== Cytochrome OXidase assembly protein (cox-15), Caenorhabditis elegans ==

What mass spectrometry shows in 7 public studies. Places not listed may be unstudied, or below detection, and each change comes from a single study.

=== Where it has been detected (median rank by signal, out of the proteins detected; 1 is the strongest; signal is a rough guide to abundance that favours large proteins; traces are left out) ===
  young adult — #1200 of 5400 (1 study)
  gonad — #1500 of 2500 (1 study)
  whole animal — #2700 of 5500 (2 studies, 2600 to 2700)
  whole organism — #2600 of 5300 (1 study)
  whole body — #2600 of 5200 (2 studies, 1800 to 3400)

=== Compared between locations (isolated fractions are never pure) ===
  gonad vs intestine, single-worm tissue — Caenorhabditis elegans — 2.1x higher (n=6)